**Proteome of ileal epithelial cells from male ICR mice with Echinostoma caproni infection (1 to 357 of 1787)**

Male ICR mice were infected with the intestinal trematode Echinostoma caproni, which lives in the ileum and in mice establishes a long-lasting infection. Four weeks after infection, epithelial cells were released from rinsed ileal segments using an EDTA and DTT buffer, washed, and analysed by label-free data-independent acquisition (SWATH) mass spectrometry.

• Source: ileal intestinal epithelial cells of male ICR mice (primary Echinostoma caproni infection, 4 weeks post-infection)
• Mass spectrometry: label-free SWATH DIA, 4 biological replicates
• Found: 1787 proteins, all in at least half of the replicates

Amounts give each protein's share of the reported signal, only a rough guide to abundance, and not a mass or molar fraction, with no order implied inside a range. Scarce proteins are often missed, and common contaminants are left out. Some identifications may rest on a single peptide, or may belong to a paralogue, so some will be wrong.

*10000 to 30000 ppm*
gene,protein name
Eef1a1,Elongation factor 1-alpha 1
Eno1,Alpha-enolase
Gapdh,Glyceraldehyde-3-phosphate dehydrogenase
Ldha,L-lactate dehydrogenase A chain
Mdh2,"Malate dehydrogenase, mitochondrial"
P4hb,Protein disulfide-isomerase
Pkm,Pyruvate kinase PKM
Prdx1,Peroxiredoxin-1
Tagln,Transgelin

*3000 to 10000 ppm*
symbol,protein
Aco2,"Aconitate hydratase, mitochondrial"
Actn1,Alpha-actinin-1
Agr2,Anterior gradient protein 2 homolog
Aldoa,Fructose-bisphosphate aldolase A
Aldob,Fructose-bisphosphate aldolase B
Anxa2,Annexin A2
Anxa4,Annexin A4
Anxa5,Annexin A5
Anxa6,Annexin A6
Atp1a1,Sodium/potassium-transporting ATPase subunit alpha-1
Atp5f1a,"ATP synthase F(1) complex subunit alpha, mitochondrial"
Atp5f1b,"ATP synthase F(1) complex catalytic subunit beta, mitochondrial"
Calr,Calreticulin
Cfl1,Cofilin-1
Ckb,Creatine kinase B-type
Ckmt1,"Creatine kinase U-type, mitochondrial"
Clca1,Calcium-activated chloride channel regulator 1
Cltc,Clathrin heavy chain 1
Cps1,"Carbamoyl-phosphate synthase [ammonia], mitochondrial"
Cs,"Citrate synthase, mitochondrial"
Dstn,Destrin
Eef2,Elongation factor 2
Flna,Filamin-A
Hbb-b2,Hemoglobin subunit beta-2
Hsp90aa1,Heat shock protein HSP 90-alpha
Hsp90ab1,Heat shock protein HSP 90-beta
Hsp90b1,Endoplasmin
Hspa5,Endoplasmic reticulum chaperone BiP
Hspa8,Heat shock cognate 71 kDa protein
Hspd1,"60 kDa heat shock protein, mitochondrial"
Igkc,Immunoglobulin kappa constant
Itln1b,Intelectin-1b
Krt19,"Keratin, type I cytoskeletal 19"
Krt8,"Keratin, type II cytoskeletal 8"
Mcpt1,Mast cell protease 1
Mdh1,"Malate dehydrogenase, cytoplasmic"
Pdia3,Protein disulfide-isomerase A3
Pdia4,Protein disulfide-isomerase A4
Pfn1,Profilin-1
Pgd,"6-phosphogluconate dehydrogenase, decarboxylating"
Pgk1,Phosphoglycerate kinase 1
Ppia,Peptidyl-prolyl cis-trans isomerase A
Rab11b,Ras-related protein Rab-11B
Rbp2,Retinol-binding protein 2
Rps16,Small ribosomal subunit protein uS9
Serpinb1a,Leukocyte elastase inhibitor A
Tkt,Transketolase
Tln1,Talin-1
Tpi1,Triosephosphate isomerase
Vcl,Vinculin
Vil1,Villin-1
Vim,Vimentin
Ywhaz,14-3-3 protein zeta/delta

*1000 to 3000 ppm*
gene,description
Acadvl,"Very long-chain specific acyl-CoA dehydrogenase, mitochondrial"
Aco1,Cytoplasmic aconitate hydratase
Acsl5,Long-chain-fatty-acid--CoA ligase 5
Actb,"Actin, cytoplasmic 1"
Actn4,Alpha-actinin-4
Actr3,Actin-related protein 3
Ahcy,Adenosylhomocysteinase
Ak2,"Adenylate kinase 2, mitochondrial"
Akr1a1,Aldo-keto reductase family 1 member A1
Aldh1b1,"Aldehyde dehydrogenase X, mitochondrial"
Aldh2,"Aldehyde dehydrogenase, mitochondrial"
Aldh9a1,4-trimethylaminobutyraldehyde dehydrogenase
Ang4,Angiogenin-4
Anxa1,Annexin A1
Aoc3,Amine oxidase [copper-containing] 3
Arhgdia,Rho GDP-dissociation inhibitor 1
Atp5pb,"ATP synthase peripheral stalk subunit b, mitochondrial"
Ca3,Carbonic anhydrase 3
Canx,Calnexin
Cap1,Adenylyl cyclase-associated protein 1
Cct3,T-complex protein 1 subunit gamma
Cdc42,Cell division control protein 42 homolog
Cdh17,Cadherin-17
Cndp2,Cytosolic non-specific dipeptidase
Copa,Coatomer subunit alpha
Cotl1,Coactosin-like protein
Des,Desmin
Dld,"Dihydrolipoyl dehydrogenase, mitochondrial"
Dlst,"Dihydrolipoyllysine-residue succinyltransferase component of 2-oxoglutarate dehydrogenase complex, mitochondrial"
Dync1h1,Cytoplasmic dynein 1 heavy chain 1
Eef1g,Elongation factor 1-gamma
Eif4a1,Eukaryotic initiation factor 4A-I
Epcam,Epithelial cell adhesion molecule
Ezr,Ezrin
Fabp1,"Fatty acid-binding protein, liver"
Fabp4,"Fatty acid-binding protein, adipocyte"
Fasn,Fatty acid synthase
Fh,"Fumarate hydratase, mitochondrial"
Flnb,Filamin-B
G6pdx,Glucose-6-phosphate 1-dehydrogenase X
Ganab,Neutral alpha-glucosidase AB
Gdi2,Rab GDP dissociation inhibitor beta
Glud1,"Glutamate dehydrogenase 1, mitochondrial"
Gmds,"GDP-mannose 4,6 dehydratase"
Got2,"Aspartate aminotransferase, mitochondrial"
Gpi,Glucose-6-phosphate isomerase
Gsn,Gelsolin
Gsto1,Glutathione S-transferase omega-1
Gstp1,Glutathione S-transferase P 1
Hadh,"Hydroxyacyl-coenzyme A dehydrogenase, mitochondrial"
Hadha,"Trifunctional enzyme subunit alpha, mitochondrial"
Hnrnpa2b1,Heterogeneous nuclear ribonucleoproteins A2/B1
Hnrnpk,Heterogeneous nuclear ribonucleoprotein K
Hspa9,"Stress-70 protein, mitochondrial"
Hspe1,"10 kDa heat shock protein, mitochondrial"
Idh1,Isocitrate dehydrogenase [NADP] cytoplasmic
Idh2,"Isocitrate dehydrogenase [NADP], mitochondrial"
Idh3a,"Isocitrate dehydrogenase [NAD] subunit alpha, mitochondrial"
Iqgap1,Ras GTPase-activating-like protein IQGAP1
Itgb1,Integrin beta-1
Krt18,"Keratin, type I cytoskeletal 18"
Lcp1,Plastin-2
Lgals1,Galectin-1
Lgals2,Galectin-2
Lgals3,Galectin-3
Lgals4,Galectin-4
Lrp1,Prolow-density lipoprotein receptor-related protein 1
Lta4h,Leukotriene A-4 hydrolase
Mcpt2,Mast cell protease 2
Msn,Moesin
Mttp,Microsomal triglyceride transfer protein large subunit
Mvp,Major vault protein
Myh11,Myosin-11
Myh9,Myosin-9
Mylk,"Myosin light chain kinase, smooth muscle"
Ncl,Nucleolin
Oat,"Ornithine aminotransferase, mitochondrial"
Ogdh,2-oxoglutarate dehydrogenase complex component E1
Pa2g4,Proliferation-associated protein 2G4
Pabpc1,Polyadenylate-binding protein 1
Park7,Parkinson disease protein 7 homolog
Pcbp1,Poly(rC)-binding protein 1
Pdcd6ip,Programmed cell death 6-interacting protein
Pdia6,Protein disulfide-isomerase A6
Pgam1,Phosphoglycerate mutase 1
Ppib,Peptidyl-prolyl cis-trans isomerase B
Prdx5,"Peroxiredoxin-5, mitochondrial"
Prdx6,Peroxiredoxin-6
Rab1a,Ras-related protein Rab-1A
Rack1,Small ribosomal subunit protein RACK1
Ran,GTP-binding nuclear protein Ran
Rpl14,Large ribosomal subunit protein eL14
Rpl18a,Large ribosomal subunit protein eL20
Rpl30,Large ribosomal subunit protein eL30
Rpl5,Large ribosomal subunit protein uL18
Rpl6,Large ribosomal subunit protein eL6
Rpl7a,Large ribosomal subunit protein eL8
Rpl8,Large ribosomal subunit protein uL2
Rpn1,Dolichyl-diphosphooligosaccharide--protein glycosyltransferase subunit 1
Rps18,Small ribosomal subunit protein uS13
Rps2,Small ribosomal subunit protein uS5
Rps3,Small ribosomal subunit protein uS3
Rps3a,Small ribosomal subunit protein eS1
Rps4x,Small ribosomal subunit protein eS4
Rps5,Small ribosomal subunit protein uS7
Rps8,Small ribosomal subunit protein eS8
Rpsa,Small ribosomal subunit protein uS2
Sdha,"Succinate dehydrogenase [ubiquinone] flavoprotein subunit, mitochondrial"
Serpina3k,Serine protease inhibitor A3K
Serpinb6,Serpin B6
Slc25a5,ADP/ATP translocase 2
Snd1,Staphylococcal nuclease domain-containing protein 1
Sptbn1,"Spectrin beta chain, non-erythrocytic 1"
Suclg1,"Succinate--CoA ligase [ADP/GDP-forming] subunit alpha, mitochondrial"
Tagln2,Transgelin-2
Taldo1,Transaldolase
Tkfc,Triokinase/FMN cyclase
Tpt1,Translationally-controlled tumor protein
Uba1,Ubiquitin-like modifier-activating enzyme 1
Vat1,Synaptic vesicle membrane protein VAT-1 homolog
Vcp,Transitional endoplasmic reticulum ATPase
Wdr1,WD repeat-containing protein 1
Ywhab,14-3-3 protein beta/alpha
Ywhae,14-3-3 protein epsilon
Ywhag,14-3-3 protein gamma

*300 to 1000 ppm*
symbol,protein
Acaa2,"3-ketoacyl-CoA thiolase, mitochondrial"
Acadl,"Long-chain specific acyl-CoA dehydrogenase, mitochondrial"
Acly,ATP-citrate synthase
Actr2,Actin-related protein 2
Akr1b1,Aldo-keto reductase family 1 member B1
Alad,Delta-aminolevulinic acid dehydratase
Aldh18a1,Delta-1-pyrroline-5-carboxylate synthase
Aldh1a1,Aldehyde dehydrogenase 1A1
Alox15,Polyunsaturated fatty acid lipoxygenase ALOX15
Apoa1,Apolipoprotein A-I
Arf4,ADP-ribosylation factor 4
Arpc1b,Actin-related protein 2/3 complex subunit 1B
Arpc2,Actin-related protein 2/3 complex subunit 2
Arpc4,Actin-related protein 2/3 complex subunit 4
Atp2a2,Sarcoplasmic/endoplasmic reticulum calcium ATPase 2
Atp5f1c,"ATP synthase F(1) complex subunit gamma, mitochondrial"
Atp5f1d,"ATP synthase F(1) complex subunit delta, mitochondrial"
Atp5f1e,"ATP synthase F(1) complex subunit epsilon, mitochondrial"
Atp5po,"ATP synthase peripheral stalk subunit OSCP, mitochondrial"
Bdh1,"D-beta-hydroxybutyrate dehydrogenase, mitochondrial"
Bpnt1,"3'(2'),5'-bisphosphate nucleotidase 1"
C3,Complement C3
Cand1,Cullin-associated NEDD8-dissociated protein 1
Capza2,F-actin-capping protein subunit alpha-2
Cbr1,Carbonyl reductase [NADPH] 1
Cct4,T-complex protein 1 subunit delta
Cct6a,T-complex protein 1 subunit zeta
Cct7,T-complex protein 1 subunit eta
Cct8,T-complex protein 1 subunit theta
Clic1,Chloride intracellular channel protein 1
Cmpk1,UMP-CMP kinase
Copb2,Coatomer subunit beta'
Coro1a,Coronin-1A
Cox4i1,"Cytochrome c oxidase subunit 4 isoform 1, mitochondrial"
Csrp1,Cysteine and glycine-rich protein 1
Ctnna1,Catenin alpha-1
Ctnnb1,Catenin beta-1
Cyb5r3,NADH-cytochrome b5 reductase 3
Ddx3x,ATP-dependent RNA helicase DDX3X
Dpp3,Dipeptidyl peptidase 3
Dpysl2,Dihydropyrimidinase-related protein 2
Eef1b,Elongation factor 1-beta
Ehd2,EH domain-containing protein 2
Eif3l,Eukaryotic translation initiation factor 3 subunit L
Elavl1,ELAV-like protein 1
Eno3,Beta-enolase
Eprs1,Bifunctional glutamate/proline--tRNA ligase
Erap1,Endoplasmic reticulum aminopeptidase 1
Etfb,Electron transfer flavoprotein subunit beta
Fbp2,"Fructose-1,6-bisphosphatase isozyme 2"
Fermt2,Fermitin family homolog 2
Fkbp4,Peptidyl-prolyl cis-trans isomerase FKBP4
Flnc,Filamin-C
Glo1,Lactoylglutathione lyase
Got1,"Aspartate aminotransferase, cytoplasmic"
Gpd2,"Glycerol-3-phosphate dehydrogenase, mitochondrial"
Gsr,"Glutathione reductase, mitochondrial"
Gsta1,Glutathione S-transferase A1
Gstm1,Glutathione S-transferase Mu 1
H2-L,"H-2 class I histocompatibility antigen, L-D alpha chain"
Hadhb,"Trifunctional enzyme subunit beta, mitochondrial"
Hdlbp,Vigilin
Hnrnpd,Heterogeneous nuclear ribonucleoprotein D0
Hnrnpf,Heterogeneous nuclear ribonucleoprotein F
Hnrnpl,Heterogeneous nuclear ribonucleoprotein L
Hnrnpu,Heterogeneous nuclear ribonucleoprotein U
Hpx,Hemopexin
Hsd17b4,Peroxisomal multifunctional enzyme type 2
Hspa4,Heat shock 70 kDa protein 4
Hyou1,Hypoxia up-regulated protein 1
Itga1,Integrin alpha-1
Itln1,Intelectin-1a
Kars1,Lysine--tRNA ligase
Krt20,"Keratin, type I cytoskeletal 20"
Lap3,Cytosol aminopeptidase
Lmna,Prelamin-A/C
Lrrc59,Leucine-rich repeat-containing protein 59
Mtarc2,Mitochondrial amidoxime reducing component 2
Muc2,Mucin-2
Myh14,Myosin-14
Myl6,Myosin light polypeptide 6
Nars1,"Asparagine--tRNA ligase, cytoplasmic"
Nme2,Nucleoside diphosphate kinase B
Npepps,Puromycin-sensitive aminopeptidase
Otc,"Ornithine transcarbamylase, mitochondrial"
Oxct1,"Succinyl-CoA:3-ketoacid coenzyme A transferase 1, mitochondrial"
P01878,Ig alpha chain C region
Pgm5,Phosphoglucomutase-like protein 5
Phb2,Prohibitin-2
Plcb3,"1-phosphatidylinositol 4,5-bisphosphate phosphodiesterase beta-3"
Plec,Plectin
Pls1,Plastin-1
Pnliprp2,Pancreatic lipase-related protein 2
Pnp,Purine nucleoside phosphorylase
Por,NADPH--cytochrome P450 reductase
Ppa1,Inorganic pyrophosphatase
Ppp2r1a,Serine/threonine-protein phosphatase 2A 65 kDa regulatory subunit A alpha isoform
Prdx2,Peroxiredoxin-2
Prdx3,"Thioredoxin-dependent peroxide reductase, mitochondrial"
Psma1,Proteasome subunit alpha type-1
Psma3,Proteasome subunit alpha type-3
Psma4,Proteasome subunit alpha type-4
Psma7,Proteasome subunit alpha type-7
Psmb10,Proteasome subunit beta type-10
Psmb2,Proteasome subunit beta type-2
Psmd2,26S proteasome non-ATPase regulatory subunit 2
Psme1,Proteasome activator complex subunit 1
Psme2,Proteasome activator complex subunit 2
Ptbp1,Polypyrimidine tract-binding protein 1
Ptges3,Prostaglandin E synthase 3
Pygb,"Glycogen phosphorylase, brain form"
Pzp,Pregnancy zone protein
Rab7a,Ras-related protein Rab-7a
Rac1,Ras-related C3 botulinum toxin substrate 1
Retnlb,Resistin-like beta
Rnh1,Ribonuclease inhibitor
Rpl10,Large ribosomal subunit protein uL16
Rpl13,Large ribosomal subunit protein eL13
Rpl13a,Large ribosomal subunit protein uL13
Rpl15,Large ribosomal subunit protein eL15
Rpl18,Large ribosomal subunit protein eL18
Rpl19,Large ribosomal subunit protein eL19
Rpl23,Large ribosomal subunit protein uL14
Rpl24,Large ribosomal subunit protein eL24
Rpl26,Large ribosomal subunit protein uL24
Rpl27,Large ribosomal subunit protein eL27
Rpl3,Large ribosomal subunit protein uL3
Rpl31,Large ribosomal subunit protein eL31
Rpl35a,Large ribosomal subunit protein eL33
Rpl4,Large ribosomal subunit protein uL4
Rpl7,Large ribosomal subunit protein uL30
Rplp0,Large ribosomal subunit protein uL10
Rps11,Small ribosomal subunit protein uS17
Rps13,Small ribosomal subunit protein uS15
Rps15a,Small ribosomal subunit protein uS8
Rps19,Small ribosomal subunit protein eS19
Rps20,Small ribosomal subunit protein uS10
Rps25,Small ribosomal subunit protein eS25
Rps26,Small ribosomal subunit protein eS26
Rps6,Small ribosomal subunit protein eS6
Rps7,Small ribosomal subunit protein eS7
Rps9,Small ribosomal subunit protein uS4
Samhd1,Deoxynucleoside triphosphate triphosphohydrolase SAMHD1
Scp2,Sterol carrier protein 2
Sdhb,"Succinate dehydrogenase [ubiquinone] iron-sulfur subunit, mitochondrial"
Sfn,14-3-3 protein sigma
Slc25a3,Solute carrier family 25 member 3
Sod1,Superoxide dismutase [Cu-Zn]
Spr,Sepiapterin reductase
Sptan1,"Spectrin alpha chain, non-erythrocytic 1"
Sri,Sorcin
Stip1,Stress-induced-phosphoprotein 1
Sucla2,"Succinate--CoA ligase [ADP-forming] subunit beta, mitochondrial"
Suclg2,"Succinate--CoA ligase [GDP-forming] subunit beta, mitochondrial"
Syncrip,Heterogeneous nuclear ribonucleoprotein Q
Tardbp,TAR DNA-binding protein 43
Tars1,"Threonine--tRNA ligase 1, cytoplasmic"
Tcp1,T-complex protein 1 subunit alpha
Tspan8,Tetraspanin-8
Tufm,"Elongation factor Tu, mitochondrial"
Txn,Thioredoxin
Txndc5,Thioredoxin domain-containing protein 5
Txnrd1,"Thioredoxin reductase 1, cytoplasmic"
Ube2n,Ubiquitin-conjugating enzyme E2 N
Ugdh,UDP-glucose 6-dehydrogenase
Uggt1,UDP-glucose:glycoprotein glucosyltransferase 1
Vps35,Vacuolar protein sorting-associated protein 35
Wars1,"Tryptophan--tRNA ligase, cytoplasmic"
Ywhah,14-3-3 protein eta
Ywhaq,14-3-3 protein theta

Mast cell protease 1, a marker of mucosal mast cells that typically accumulate in the gut during helminth infection, ranks among the more abundant proteins. Goblet-cell products such as calcium-activated chloride channel regulator 1 and anterior gradient protein 2, along with intelectin-1a, are also detected. The preparation was not sorted, so immune and other mucosal cells from the inflamed ileum can contribute alongside epithelium.